nit2, Probable hydrolase nit2, Schizosaccharomyces pombe

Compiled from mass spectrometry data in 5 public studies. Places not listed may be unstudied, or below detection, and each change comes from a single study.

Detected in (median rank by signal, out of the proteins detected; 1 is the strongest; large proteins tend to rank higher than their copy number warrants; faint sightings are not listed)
  cultured cells; rank 1500 of 2400 (3 studies, 1200 to 1800)

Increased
  fission yeast p41-nmt1:slp1 cells grown in EMM | thiamine (5 h, slp1 repression) vs 0 h | 1.7× (n=4)
  fission yeast p41-nmt1:slp1 cells grown in EMM | thiamine (6 h, slp1 repression) vs 0 h | 1.7× (n=4)
  Schizosaccharomyces pombe whole-cell lysates | phosphate-free medium for 8 h vs before starvation | 1.8×
  Schizosaccharomyces pombe whole-cell lysates | phosphate-free medium for 12 h vs before starvation | 2.1×
  Schizosaccharomyces pombe whole-cell lysates | phosphate-free medium for 24 h vs before starvation | 2.7×
  culture medium of Schizosaccharomyces pombe cells grown in defined synthetic medium for 12 h | phosphate starvation for 12 h vs phosphate-replete medium | 2.7× (n=3)